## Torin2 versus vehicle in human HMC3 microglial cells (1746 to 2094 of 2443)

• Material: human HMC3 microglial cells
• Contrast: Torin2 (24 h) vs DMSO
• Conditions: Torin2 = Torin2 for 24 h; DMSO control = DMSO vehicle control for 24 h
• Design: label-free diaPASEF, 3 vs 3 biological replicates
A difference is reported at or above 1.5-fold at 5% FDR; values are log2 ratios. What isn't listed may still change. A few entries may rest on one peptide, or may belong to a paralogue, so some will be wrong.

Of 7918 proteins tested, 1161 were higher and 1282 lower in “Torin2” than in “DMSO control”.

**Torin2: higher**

| gene name | name | log2 fold change | consistent replicates |
| --- | --- | --- | --- |
| D2HGDH | D-2-hydroxyglutarate dehydrogenase, mitochondrial | +0.7 | 3/3 |
| TMED2 | Transmembrane emp24 domain-containing protein 2 | +0.7 | 3/3 |
| BPNT2 | Golgi-resident adenosine 3',5'-bisphosphate 3'-phosphatase | +0.7 | 3/3 |
| DLAT | Dihydrolipoyllysine-residue acetyltransferase component of pyruvate dehydrogenase complex, mitochondrial | +0.7 | 3/3 |
| MRPS23 | Small ribosomal subunit protein mS23 | +0.7 | 3/3 |
| DSEL | Dermatan-sulfate epimerase-like protein | +0.7 | 3/3 |
| ROR2 | Tyrosine-protein kinase transmembrane receptor ROR2 | +0.7 | 3/3 |
| TIMM44 | Mitochondrial import inner membrane translocase subunit TIM44 | +0.7 | 3/3 |
| BCAP31 | B-cell receptor-associated protein 31 | +0.7 | 3/3 |
| ME2 | NAD-dependent malic enzyme, mitochondrial | +0.7 | 3/3 |
| CBX2 | Chromobox protein homolog 2 | +0.7 | 3/3 |
| ZNF579 | Zinc finger protein 579 | +0.7 | 3/3 |
| CENPS | Centromere protein S | +0.7 | 3/3 |
| HS2ST1 | Heparan sulfate 2-O-sulfotransferase 1 | +0.7 | 3/3 |
| TMEM160 | Transmembrane protein 160 | +0.7 | 3/3 |
| ERGIC1 | Endoplasmic reticulum-Golgi intermediate compartment protein 1 | +0.7 | 3/3 |
| SLC41A3 | Solute carrier family 41 member 3 | +0.7 | 3/3 |
| TMEM263 | Transmembrane protein 263 | +0.7 | 3/3 |
| ZNF24 | Zinc finger protein 24 | +0.7 | 3/3 |
| SLC33A1 | Acetyl-coenzyme A transporter 1 | +0.7 | 3/3 |
| VKORC1 | Vitamin K epoxide reductase complex subunit 1 | +0.7 | 3/3 |
| LIAS | Lipoyl synthase, mitochondrial | +0.7 | 3/3 |
| FLOT2 | Flotillin-2 | +0.7 | 3/3 |
| RBM8A | RNA-binding protein 8A | +0.7 | 3/3 |
| BMI1/PCGF2 | Polycomb complex protein BMI-1 | +0.7 | 3/3 |
| YWHAQ/YWHAB/SFN/… | 14-3-3 protein theta | +0.7 | 3/3 |
| RCC1 | Regulator of chromosome condensation | +0.7 | 3/3 |
| MCUB | Calcium uniporter regulatory subunit MCUb, mitochondrial | +0.7 | 3/3 |
| STARD3NL | STARD3 N-terminal-like protein | +0.7 | 3/3 |
| ATP5PF | ATP synthase peripheral stalk subunit F6, mitochondrial | +0.7 | 3/3 |
| ANTXR2 | Anthrax toxin receptor 2 | +0.7 | 3/3 |
| MCM4 | DNA replication licensing factor MCM4 | +0.7 | 3/3 |
| PRCC | Proline-rich protein PRCC | +0.7 | 3/3 |
| PCCA | Propionyl-CoA carboxylase alpha chain, mitochondrial | +0.7 | 3/3 |
| ZDHHC6 | Palmitoyltransferase ZDHHC6 | +0.7 | 3/3 |
| ADPRS | ADP-ribosylhydrolase ARH3 | +0.7 | 3/3 |
| TM9SF3 | Transmembrane 9 superfamily member 3 | +0.7 | 3/3 |
| GPD2 | Glycerol-3-phosphate dehydrogenase, mitochondrial | +0.7 | 3/3 |
| TPRG1L | Tumor protein p63-regulated gene 1-like protein | +0.7 | 3/3 |
| AGTRAP | Type-1 angiotensin II receptor-associated protein | +0.7 | 3/3 |
| GFM2 | Ribosome-releasing factor 2, mitochondrial | +0.7 | 3/3 |
| MRPL18 | Large ribosomal subunit protein uL18m | +0.7 | 3/3 |
| NUP42 | Nucleoporin NUP42 | +0.7 | 3/3 |
| GNAI1 | Guanine nucleotide-binding protein G(i) subunit alpha-1 | +0.7 | 3/3 |
| SLC35F6 | Solute carrier family 35 member F6 | +0.7 | 3/3 |
| ACAT1 | Acetyl-CoA acetyltransferase, mitochondrial | +0.7 | 3/3 |
| ISCA1 | Iron-sulfur cluster assembly 1 homolog, mitochondrial | +0.7 | 3/3 |
| STX2 | Syntaxin-2 | +0.7 | 3/3 |
| NR2C2 | Nuclear receptor subfamily 2 group C member 2 | +0.7 | 3/3 |
| FBLL1/FBL | RNA 2'-O-methyltransferase FBLL1 | +0.7 | 3/3 |
| PEX16 | Peroxisomal membrane protein PEX16 | +0.7 | 3/3 |
| DDX28 | Probable ATP-dependent RNA helicase DDX28 | +0.7 | 3/3 |
| RMDN3 | Regulator of microtubule dynamics protein 3 | +0.7 | 3/3 |
| AARS2 | Alanine--tRNA ligase, mitochondrial | +0.7 | 3/3 |
| MAN1B1 | Endoplasmic reticulum mannosyl-oligosaccharide 1,2-alpha-mannosidase | +0.7 | 3/3 |
| MRPL49 | Large ribosomal subunit protein mL49 | +0.7 | 3/3 |
| GOLM2 | Protein GOLM2 | +0.7 | 3/3 |
| MCM6 | DNA replication licensing factor MCM6 | +0.7 | 3/3 |
| ABCC5 | ATP-binding cassette sub-family C member 5 | +0.7 | 3/3 |
| RAB9B | Ras-related protein Rab-9B | +0.7 | 3/3 |
| DAGLB | Diacylglycerol lipase-beta | +0.7 | 3/3 |
| VEZF1 | Vascular endothelial zinc finger 1 | +0.7 | 3/3 |
| ARL13B | ADP-ribosylation factor-like protein 13B | +0.7 | 3/3 |
| CCDC90B | Coiled-coil domain-containing protein 90B, mitochondrial | +0.7 | 3/3 |
| ASPM | Abnormal spindle-like microcephaly-associated protein | +0.7 | 3/3 |
| PUSL1 | tRNA pseudouridine synthase-like 1 | +0.7 | 3/3 |
| ECHS1 | Enoyl-CoA hydratase, mitochondrial | +0.7 | 3/3 |
| NUFIP1 | FMR1-interacting protein NUFIP1 | +0.7 | 3/3 |
| NUDT9 | ADP-ribose pyrophosphatase, mitochondrial | +0.7 | 3/3 |
| SYNE1 | Nesprin-1 | +0.7 | 3/3 |
| MIS18BP1 | Mis18-binding protein 1 | +0.7 | 3/3 |
| GTPBP6 | Putative GTP-binding protein 6 | +0.7 | 3/3 |
| RAB23 | Ras-related protein Rab-23 | +0.7 | 3/3 |
| SEL1L | Protein sel-1 homolog 1 | +0.7 | 3/3 |
| DTYMK | Thymidylate kinase | +0.7 | 3/3 |
| VTI1B | Vesicle transport through interaction with t-SNAREs homolog 1B | +0.7 | 3/3 |
| HPCAL1/NCALD | Hippocalcin-like protein 1 | +0.7 | 3/3 |
| NT5C | 5'(3')-deoxyribonucleotidase, cytosolic type | +0.7 | 3/3 |
| MAN2A1 | Alpha-mannosidase 2 | +0.7 | 3/3 |
| LYRM2 | LYR motif-containing protein 2 | +0.7 | 3/3 |
| VDAC1 | Non-selective voltage-gated ion channel VDAC1 | +0.7 | 3/3 |
| UBP1 | Upstream-binding protein 1 | +0.7 | 3/3 |
| ZNF384 | Zinc finger protein 384 | +0.7 | 3/3 |
| PIGS | GPI-anchor transamidase component PIGS | +0.7 | 3/3 |
| ZNF581 | Zinc finger protein 581 | +0.7 | 3/3 |
| ALDH5A1 | Succinate-semialdehyde dehydrogenase, mitochondrial | +0.7 | 3/3 |
| STT3A | Dolichyl-diphosphooligosaccharide--protein glycosyltransferase subunit STT3A | +0.7 | 3/3 |
| SFRP1 | Secreted frizzled-related protein 1 | +0.7 | 3/3 |
| DMAC2 | Distal membrane-arm assembly complex protein 2 | +0.7 | 3/3 |
| PANX1 | Pannexin-1 | +0.7 | 3/3 |
| DPM3 | Dolichol-phosphate mannosyltransferase subunit 3 | +0.7 | 3/3 |
| CENPO | Centromere protein O | +0.7 | 3/3 |
| OCIAD1 | OCIA domain-containing protein 1 | +0.7 | 3/3 |
| NUP210 | Nuclear pore membrane glycoprotein 210 | +0.7 | 3/3 |
| SUPT16H | FACT complex subunit SPT16 | +0.7 | 3/3 |
| NUP37 | Nucleoporin Nup37 | +0.7 | 3/3 |
| RDH13 | Retinol dehydrogenase 13 | +0.7 | 3/3 |
| EBP | 3-beta-hydroxysteroid-Delta(8),Delta(7)-isomerase | +0.7 | 3/3 |
| BNC1 | Zinc finger protein basonuclin-1 | +0.7 | 3/3 |
| ACAD11 | Acyl-CoA dehydrogenase family member 11 | +0.7 | 3/3 |
| PITRM1 | Presequence protease, mitochondrial | +0.7 | 3/3 |
| MRPL39 | Large ribosomal subunit protein mL39 | +0.7 | 3/3 |
| MARS2 | Methionine--tRNA ligase, mitochondrial | +0.7 | 3/3 |
| PLXNA2 | Plexin-A2 | +0.7 | 3/3 |
| POLR2M | DNA-directed RNA polymerase II subunit GRINL1A | +0.7 | 3/3 |
| TECR | Very-long-chain enoyl-CoA reductase | +0.7 | 3/3 |
| GLYCTK | Glycerate kinase | +0.7 | 3/3 |
| NAXE | NAD(P)H-hydrate epimerase | +0.7 | 3/3 |
| ATP6AP1 | V-type proton ATPase subunit S1 | +0.7 | 3/3 |
| TIMM17B | Mitochondrial import inner membrane translocase subunit Tim17-B | +0.7 | 3/3 |
| SPATA20 | Spermatogenesis-associated protein 20 | +0.7 | 3/3 |
| ALG11 | GDP-Man:Man(3)GlcNAc(2)-PP-Dol alpha-1,2-mannosyltransferase | +0.7 | 3/3 |
| NDUFS8 | NADH dehydrogenase [ubiquinone] iron-sulfur protein 8, mitochondrial | +0.7 | 3/3 |
| SERINC3 | Serine incorporator 3 | +0.7 | 3/3 |
| SVIL | Supervillin | +0.7 | 3/3 |
| ZNF326 | DBIRD complex subunit ZNF326 | +0.7 | 3/3 |
| NDUFB1 | NADH dehydrogenase [ubiquinone] 1 beta subcomplex subunit 1 | +0.7 | 3/3 |
| MALSU1 | Mitochondrial assembly of ribosomal large subunit protein 1 | +0.7 | 3/3 |
| REEP4 | Receptor expression-enhancing protein 4 | +0.7 | 3/3 |
| CCDC28A | Coiled-coil domain-containing protein 28A | +0.7 | 3/3 |
| CEPT1 | Choline/ethanolaminephosphotransferase 1 | +0.7 | 3/3 |
| MIPEP | Mitochondrial intermediate peptidase | +0.7 | 3/3 |
| ZNF263 | Zinc finger protein 263 | +0.7 | 3/3 |
| APOOL | MICOS complex subunit MIC27 | +0.7 | 3/3 |
| MRPL33 | Large ribosomal subunit protein bL33m | +0.6 | 3/3 |
| TSPAN14 | Tetraspanin-14 | +0.6 | 3/3 |
| HMGA2 | High mobility group protein HMGI-C | +0.6 | 3/3 |
| OTULINL | Inactive ubiquitin thioesterase OTULINL | +0.6 | 3/3 |
| ZDHHC17 | Palmitoyltransferase ZDHHC17 | +0.6 | 3/3 |
| SFXN3 | Sideroflexin-3 | +0.6 | 3/3 |
| CBFB | Core-binding factor subunit beta | +0.6 | 3/3 |
| RALB | Ras-related protein Ral-B | +0.6 | 3/3 |
| C1orf43 | Protein C1orf43 | +0.6 | 3/3 |
| ATP8B1 | Phospholipid-transporting ATPase IC | +0.6 | 3/3 |
| SLC25A36/SLC25A33 | Solute carrier family 25 member 36 | +0.6 | 3/3 |
| AGPS | Alkyldihydroxyacetonephosphate synthase, peroxisomal | +0.6 | 3/3 |
| B3GNT2 | N-acetyllactosaminide beta-1,3-N-acetylglucosaminyltransferase 2 | +0.6 | 3/3 |
| BEND3 | BEN domain-containing protein 3 | +0.6 | 3/3 |
| MFSD9 | Major facilitator superfamily domain-containing protein 9 | +0.6 | 3/3 |
| SAR1A/SAR1B | Small COPII coat GTPase SAR1A | +0.6 | 3/3 |
| SCP2 | Sterol carrier protein 2 | +0.6 | 3/3 |
| ERLEC1 | Endoplasmic reticulum lectin 1 | +0.6 | 3/3 |
| GBA1 | Lysosomal acid glucosylceramidase | +0.6 | 3/3 |
| STK16 | Serine/threonine-protein kinase 16 | +0.6 | 3/3 |
| BCKDHB | 2-oxoisovalerate dehydrogenase subunit beta, mitochondrial | +0.6 | 3/3 |
| PTCD1 | Pentatricopeptide repeat-containing protein 1, mitochondrial | +0.6 | 3/3 |
| PRKACB | cAMP-dependent protein kinase catalytic subunit beta | +0.6 | 3/3 |
| SUCLA2 | Succinate--CoA ligase [ADP-forming] subunit beta, mitochondrial | +0.6 | 3/3 |
| FGFR1OP2 | FGFR1 oncogene partner 2 | +0.6 | 3/3 |
| POFUT1 | GDP-fucose protein O-fucosyltransferase 1 | +0.6 | 3/3 |
| ADNP2 | Activity-dependent neuroprotector homeobox protein 2 | +0.6 | 3/3 |
| TOMM40 | Mitochondrial import receptor subunit TOM40 homolog | +0.6 | 3/3 |
| CHAMP1 | Chromosome alignment-maintaining phosphoprotein 1 | +0.6 | 3/3 |
| FAM20B | Glycosaminoglycan xylosylkinase | +0.6 | 3/3 |
| ERO1A | ERO1-like protein alpha | +0.6 | 3/3 |
| CCDC9B | Coiled-coil domain-containing protein 9B | +0.6 | 3/3 |
| TEFM | Transcription elongation factor, mitochondrial | +0.6 | 3/3 |
| SMG1 | Serine/threonine-protein kinase SMG1 | +0.6 | 3/3 |
| OSBPL5 | Oxysterol-binding protein-related protein 5 | +0.6 | 3/3 |
| MMAA | Methylmalonic aciduria type A protein, mitochondrial | +0.6 | 3/3 |
| YIPF5 | Protein YIPF5 | +0.6 | 3/3 |
| POGLUT2 | Protein O-glucosyltransferase 2 | +0.6 | 3/3 |
| CKLF | Chemokine-like factor | +0.6 | 3/3 |
| COX5B | Cytochrome c oxidase subunit 5B, mitochondrial | +0.6 | 3/3 |
| ATPAF2 | ATP synthase mitochondrial F1 complex assembly factor 2 | +0.6 | 3/3 |
| ATP2B4 | Plasma membrane calcium-transporting ATPase 4 | +0.6 | 3/3 |
| MCUR1 | Mitochondrial calcium uniporter regulator 1 | +0.6 | 3/3 |
| ATP6V0D1 | V-type proton ATPase subunit d 1 | +0.6 | 3/3 |
| TOR1AIP1 | Torsin-1A-interacting protein 1 | +0.6 | 3/3 |
| PI4K2A | Phosphatidylinositol 4-kinase type 2-alpha | +0.6 | 3/3 |
| BANF1 | Barrier-to-autointegration factor | +0.6 | 3/3 |
| IBA57 | Iron-sulfur cluster assembly factor IBA57, mitochondrial | +0.6 | 3/3 |
| FBXL20 | F-box/LRR-repeat protein 20 | +0.6 | 3/3 |
| DSTYK | Dual serine/threonine and tyrosine protein kinase | +0.6 | 3/3 |
| ARHGAP11A | Rho GTPase-activating protein 11A | +0.6 | 3/3 |

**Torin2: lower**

| symbol | protein name | log2 fold change | consistent replicates |
| --- | --- | --- | --- |
| CDK6 | Cyclin-dependent kinase 6 | -0.7 | 3/3 |
| SETD7 | Histone-lysine N-methyltransferase SETD7 | -0.7 | 3/3 |
| NIN/RRBP1 | Ninein | -0.7 | 3/3 |
| NPR3 | Atrial natriuretic peptide receptor 3 | -0.7 | 3/3 |
| ADI1 | Acireductone dioxygenase | -0.7 | 3/3 |
| KIF1C/KIF1B | Kinesin-like protein KIF1C | -0.7 | 3/3 |
| B4GALT2 | Beta-1,4-galactosyltransferase 2 | -0.7 | 3/3 |
| RPS19 | Small ribosomal subunit protein eS19 | -0.7 | 3/3 |
| FRA10AC1 | Protein FRA10AC1 | -0.7 | 3/3 |
| TAB2 | TGF-beta-activated kinase 1 and MAP3K7-binding protein 2 | -0.7 | 3/3 |
| RALGPS2 | Ras-specific guanine nucleotide-releasing factor RalGPS2 | -0.7 | 3/3 |
| CRIM1 | Cysteine-rich motor neuron 1 protein | -0.7 | 3/3 |
| MED9 | Mediator of RNA polymerase II transcription subunit 9 | -0.7 | 3/3 |
| SMAP2 | Stromal membrane-associated protein 2 | -0.7 | 3/3 |
| RANBP9 | Ran-binding protein 9 | -0.7 | 3/3 |
| UFM1 | Ubiquitin-fold modifier 1 | -0.7 | 3/3 |
| BMAL1 | Basic helix-loop-helix ARNT-like protein 1 | -0.7 | 3/3 |
| COPS8 | COP9 signalosome complex subunit 8 | -0.7 | 3/3 |
| CCZ1B/CCZ1 | Vacuolar fusion protein CCZ1 homolog B | -0.7 | 3/3 |
| MOXD1 | DBH-like monooxygenase protein 1 | -0.7 | 3/3 |
| SETDB1 | Histone-lysine N-methyltransferase SETDB1 | -0.7 | 3/3 |
| CAP2 | Adenylyl cyclase-associated protein 2 | -0.7 | 3/3 |
| HSPA4L/HSPA4/HSPH1 | Heat shock 70 kDa protein 4L | -0.7 | 3/3 |
| DFFA | DNA fragmentation factor subunit alpha | -0.7 | 3/3 |
| VBP1 | Prefoldin subunit 3 | -0.7 | 3/3 |
| SEPTIN6/SEPTIN8/SEPTIN11 | Septin-6 | -0.7 | 3/3 |
| HMGN2 | Non-histone chromosomal protein HMG-17 | -0.7 | 3/3 |
| SS18 | Protein SSXT | -0.7 | 3/3 |
| PSMB5 | Proteasome subunit beta type-5 | -0.7 | 3/3 |
| ASCC3 | Activating signal cointegrator 1 complex subunit 3 | -0.7 | 3/3 |
| KDM4B | Lysine-specific demethylase 4B | -0.7 | 3/3 |
| PDLIM1 | PDZ and LIM domain protein 1 | -0.7 | 3/3 |
| ACTR2 | Actin-related protein 2 | -0.7 | 3/3 |
| PYM1 | Partner of Y14 and mago | -0.7 | 3/3 |
| CTSH | Pro-cathepsin H | -0.7 | 3/3 |
| PATL1 | Protein PAT1 homolog 1 | -0.7 | 3/3 |
| RPP40 | Ribonuclease P protein subunit p40 | -0.7 | 3/3 |
| DHRS11 | Dehydrogenase/reductase SDR family member 11 | -0.7 | 3/3 |
| GRK2 | Beta-adrenergic receptor kinase 1 | -0.7 | 3/3 |
| NEDD1 | Protein NEDD1 | -0.7 | 3/3 |
| PIP5K1C/PIP5K1A | Phosphatidylinositol 4-phosphate 5-kinase type-1 gamma | -0.7 | 3/3 |
| RPL15 | Large ribosomal subunit protein eL15 | -0.7 | 3/3 |
| CAPRIN1 | Caprin-1 | -0.7 | 3/3 |
| TJP2 | Tight junction protein 2 | -0.7 | 3/3 |
| ZC3HAV1L | Zinc finger CCCH-type antiviral protein 1-like | -0.7 | 3/3 |
| LIMD1 | LIM domain-containing protein 1 | -0.7 | 3/3 |
| RPL8 | Large ribosomal subunit protein uL2 | -0.7 | 3/3 |
| UCK2 | Uridine-cytidine kinase 2 | -0.7 | 3/3 |
| TPI1 | Triosephosphate isomerase | -0.7 | 3/3 |
| RPS18 | Small ribosomal subunit protein uS13 | -0.7 | 3/3 |
| CAMK1 | Calcium/calmodulin-dependent protein kinase type 1 | -0.7 | 3/3 |
| FNBP1 | Formin-binding protein 1 | -0.7 | 3/3 |
| SMAP | Small acidic protein | -0.7 | 3/3 |
| PALLD | Palladin | -0.7 | 3/3 |
| LRSAM1 | E3 ubiquitin-protein ligase LRSAM1 | -0.7 | 3/3 |
| USP25 | Ubiquitin carboxyl-terminal hydrolase 25 | -0.7 | 3/3 |
| PHC3 | Polyhomeotic-like protein 3 | -0.7 | 3/3 |
| PLCB4 | 1-phosphatidylinositol 4,5-bisphosphate phosphodiesterase beta-4 | -0.7 | 3/3 |
| PGM1 | Phosphoglucomutase-1 | -0.7 | 3/3 |
| UGDH | UDP-glucose 6-dehydrogenase | -0.7 | 3/3 |
| DPYSL3/DPYSL2 | Dihydropyrimidinase-related protein 3 | -0.7 | 3/3 |
| GIT2 | ARF GTPase-activating protein GIT2 | -0.7 | 3/3 |
| GPBP1 | Vasculin | -0.7 | 3/3 |
| MED26 | Mediator of RNA polymerase II transcription subunit 26 | -0.7 | 3/3 |
| PPP1R11 | E3 ubiquitin-protein ligase PPP1R11 | -0.7 | 3/3 |
| EEF1D | Elongation factor 1-delta | -0.7 | 3/3 |
| CTSD | Cathepsin D | -0.7 | 3/3 |
| PEAK1 | Inactive tyrosine-protein kinase PEAK1 | -0.7 | 3/3 |
| SERPINE1 | Plasminogen activator inhibitor 1 | -0.7 | 3/3 |
| UBXN1 | UBX domain-containing protein 1 | -0.7 | 3/3 |
| MEMO1 | Protein MEMO1 | -0.7 | 3/3 |
| NHSL3 | NHS-like protein 3 | -0.7 | 3/3 |
| CDC42BPB | Serine/threonine-protein kinase MRCK beta | -0.7 | 3/3 |
| RERE | Arginine-glutamic acid dipeptide repeats protein | -0.7 | 3/3 |
| PFKL | ATP-dependent 6-phosphofructokinase, liver type | -0.7 | 3/3 |
| ENDOG | Endonuclease G, mitochondrial | -0.7 | 3/3 |
| TBC1D22A | TBC1 domain family member 22A | -0.7 | 3/3 |
| GSS | Glutathione synthetase | -0.7 | 3/3 |
| COMMD6 | COMM domain-containing protein 6 | -0.7 | 3/3 |
| SKIC2 | Superkiller complex protein 2 | -0.7 | 3/3 |
| ZFYVE19 | Abscission/NoCut checkpoint regulator | -0.7 | 3/3 |
| PDRG1 | p53 and DNA damage-regulated protein 1 | -0.7 | 3/3 |
| MED8 | Mediator of RNA polymerase II transcription subunit 8 | -0.7 | 3/3 |
| NCK2/NCK1 | Cytoplasmic protein NCK2 | -0.7 | 3/3 |
| TBCD | Tubulin-specific chaperone D | -0.7 | 3/3 |
| CPPED1 | Serine/threonine-protein phosphatase CPPED1 | -0.7 | 3/3 |
| TAOK1 | Serine/threonine-protein kinase TAO1 | -0.7 | 3/3 |
| NPM3 | Nucleoplasmin-3 | -0.7 | 3/3 |
| SORD | Sorbitol dehydrogenase | -0.7 | 3/3 |
| CRIPT | Cysteine-rich PDZ-binding protein | -0.7 | 3/3 |
| LRP1 | Prolow-density lipoprotein receptor-related protein 1 | -0.7 | 3/3 |
| PPID | Peptidyl-prolyl cis-trans isomerase D | -0.7 | 3/3 |
| TUBG1 | Tubulin gamma-1 chain | -0.7 | 3/3 |
| YTHDF1 | YTH domain-containing family protein 1 | -0.7 | 3/3 |
| EPC2 | Enhancer of polycomb homolog 2 | -0.7 | 3/3 |
| CNOT4 | CCR4-NOT transcription complex subunit 4 | -0.7 | 3/3 |
| LRCH3 | DISP complex protein LRCH3 | -0.7 | 3/3 |
| PLTP | Phospholipid transfer protein | -0.7 | 3/3 |
| ENSA | Alpha-endosulfine | -0.7 | 3/3 |
| PXDN | Peroxidasin homolog | -0.7 | 3/3 |
| R3HDM1 | R3H domain-containing protein 1 | -0.7 | 3/3 |
| LIMS2 | LIM and senescent cell antigen-like-containing domain protein 2 | -0.7 | 3/3 |
| ZFYVE9 | Zinc finger FYVE domain-containing protein 9 | -0.7 | 3/3 |
| SAMHD1 | Deoxynucleoside triphosphate triphosphohydrolase SAMHD1 | -0.7 | 3/3 |
| PDCD5 | Programmed cell death protein 5 | -0.7 | 3/3 |
| YWHAB | 14-3-3 protein beta/alpha | -0.7 | 3/3 |
| RANBP1 | Ran-specific GTPase-activating protein | -0.7 | 3/3 |
| TGFBRAP1 | Transforming growth factor-beta receptor-associated protein 1 | -0.7 | 3/3 |
| STARD13 | StAR-related lipid transfer protein 13 | -0.7 | 3/3 |
| ELOVL5 | Very long chain fatty acid elongase 5 | -0.7 | 3/3 |
| NSRP1 | Nuclear speckle splicing regulatory protein 1 | -0.7 | 3/3 |
| PRIM1 | DNA primase small subunit | -0.7 | 3/3 |
| CDK9 | Cyclin-dependent kinase 9 | -0.7 | 3/3 |
| NHLRC3 | NHL repeat-containing protein 3 | -0.7 | 3/3 |
| RPL22L1 | Ribosomal protein eL22-like | -0.7 | 3/3 |
| PFN2 | Profilin-2 | -0.7 | 3/3 |
| LIG1 | DNA ligase 1 | -0.7 | 3/3 |
| TRMT2A | tRNA (uracil-5-)-methyltransferase homolog A | -0.7 | 3/3 |
| RPL21 | Large ribosomal subunit protein eL21 | -0.7 | 3/3 |
| DCUN1D1 | DCN1-like protein 1 | -0.7 | 3/3 |
| PPP6C | Serine/threonine-protein phosphatase 6 catalytic subunit | -0.7 | 3/3 |
| UBE3A | Ubiquitin-protein ligase E3A | -0.7 | 3/3 |
| CNOT3 | CCR4-NOT transcription complex subunit 3 | -0.7 | 3/3 |
| POLR3A | DNA-directed RNA polymerase III subunit RPC1 | -0.7 | 3/3 |
| CEP83 | Centrosomal protein of 83 kDa | -0.7 | 3/3 |
| TMSB4X | Thymosin beta-4 | -0.7 | 3/3 |
| WDR19 | WD repeat-containing protein 19 | -0.7 | 3/3 |
| KCNH2 | Voltage-gated inwardly rectifying potassium channel KCNH2 | -0.7 | 3/3 |
| DST | Dystonin | -0.7 | 3/3 |
| KDM3A | Lysine-specific demethylase 3A | -0.7 | 3/3 |
| OSGEP | tRNA N6-adenosine threonylcarbamoyltransferase | -0.7 | 3/3 |
| MYL6 | Myosin light polypeptide 6 | -0.7 | 3/3 |
| MED14 | Mediator of RNA polymerase II transcription subunit 14 | -0.7 | 3/3 |
| ARSB | Arylsulfatase B | -0.7 | 3/3 |
| DNMT1 | DNA (cytosine-5)-methyltransferase 1 | -0.7 | 3/3 |
| PEBP1 | Phosphatidylethanolamine-binding protein 1 | -0.7 | 3/3 |
| NDRG2 | Protein NDRG2 | -0.7 | 3/3 |
| ABI2 | Abl interactor 2 | -0.7 | 3/3 |
| KIT | Mast/stem cell growth factor receptor Kit | -0.7 | 3/3 |
| NR1I3 | Nuclear receptor subfamily 1 group I member 3 | -0.7 | 3/3 |
| AGGF1 | Angiogenic factor with G patch and FHA domains 1 | -0.7 | 3/3 |
| RPS3 | Small ribosomal subunit protein uS3 | -0.7 | 3/3 |
| CDKN2C | Cyclin-dependent kinase 4 inhibitor C | -0.7 | 3/3 |
| MSH2 | DNA mismatch repair protein Msh2 | -0.7 | 3/3 |
| HSP90AA1/HSP90AB1/HSP90AA2P/… | Heat shock protein HSP 90-alpha | -0.7 | 3/3 |
| PRELID3B | PRELI domain containing protein 3B | -0.7 | 3/3 |
| AAGAB | Alpha- and gamma-adaptin-binding protein p34 | -0.7 | 3/3 |
| PIN4 | Peptidyl-prolyl cis-trans isomerase NIMA-interacting 4 | -0.7 | 3/3 |
| SUB1 | Activated RNA polymerase II transcriptional coactivator p15 | -0.7 | 3/3 |
| POLR3E | DNA-directed RNA polymerase III subunit RPC5 | -0.7 | 3/3 |
| PDLIM2 | PDZ and LIM domain protein 2 | -0.7 | 3/3 |
| DHX40 | Probable ATP-dependent RNA helicase DHX40 | -0.7 | 3/3 |
| LSM12 | Protein LSM12 | -0.7 | 3/3 |
| RPL9 | Large ribosomal subunit protein uL6 | -0.7 | 3/3 |
| ROMO1 | Reactive oxygen species modulator 1 | -0.7 | 3/3 |
| CBX4 | E3 SUMO-protein ligase CBX4 | -0.7 | 3/3 |
| SND1 | Staphylococcal nuclease domain-containing protein 1 | -0.7 | 3/3 |
| VPS50 | Syndetin | -0.7 | 3/3 |
| POLD1 | DNA polymerase delta catalytic subunit | -0.7 | 3/3 |
| UBA1 | Ubiquitin-like modifier-activating enzyme 1 | -0.7 | 3/3 |
| MRFAP1 | MORF4 family-associated protein 1 | -0.7 | 3/3 |
| ASCC2 | Activating signal cointegrator 1 complex subunit 2 | -0.7 | 3/3 |
| SNX5 | Sorting nexin-5 | -0.7 | 3/3 |
| WDR70 | WD repeat-containing protein 70 | -0.7 | 3/3 |
| SRI | Sorcin | -0.7 | 3/3 |
| APEX1 | DNA repair nuclease/redox regulator APEX1 | -0.7 | 3/3 |
| SBF1 | Myotubularin-related protein 5 | -0.7 | 3/3 |
| INTS6L/INTS6 | Integrator complex subunit 6-like | -0.7 | 3/3 |
| CELSR2 | Cadherin EGF LAG seven-pass G-type receptor 2 | -0.7 | 3/3 |
| BRAT1 | Integrator complex assembly factor BRAT1 | -0.7 | 3/3 |
| GTPBP1 | GTP-binding protein 1 | -0.7 | 3/3 |
| SRRM1 | Serine/arginine repetitive matrix protein 1 | -0.7 | 3/3 |
| ELOB | Elongin-B | -0.7 | 3/3 |
| CDC42EP4 | Cdc42 effector protein 4 | -0.7 | 3/3 |